== Bacteroides thetaiotaomicron BT_3241, SusD homolog ==

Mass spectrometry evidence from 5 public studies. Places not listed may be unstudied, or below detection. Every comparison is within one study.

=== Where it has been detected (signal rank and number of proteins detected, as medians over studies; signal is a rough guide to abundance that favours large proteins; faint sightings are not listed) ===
- cultured cells; #1200 of 2000 (3 studies, 270 to 1500)
- cultured cells (Bacteroides thetaiotaomicron with Agathobacter rectalis); #1300 of 2000 (1 study)

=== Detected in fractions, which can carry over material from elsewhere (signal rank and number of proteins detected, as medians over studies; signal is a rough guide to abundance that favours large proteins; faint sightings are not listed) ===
- cultured cells, outer membrane vesicles; #100 of 760 (1 study)
- cultured cells, membranes; #380 of 3200 (1 study)

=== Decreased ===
- outer membrane vesicles from cultures of Bacteroides thetaiotaomicron VPI-5482 | glucose-6-phosphate dehydrogenase (BT1221) deletion vs wild type | 2x (n=5)
- whole cells of Bacteroides thetaiotaomicron VPI-5482 | ppGpp0 in rokA deletion vs rokA deletion alone | 2.3x (n=5)
- whole cells of Bacteroides thetaiotaomicron VPI-5482 | rokA deletion in ppGpp0 background vs ppGpp0 alone | 1.5x (n=6)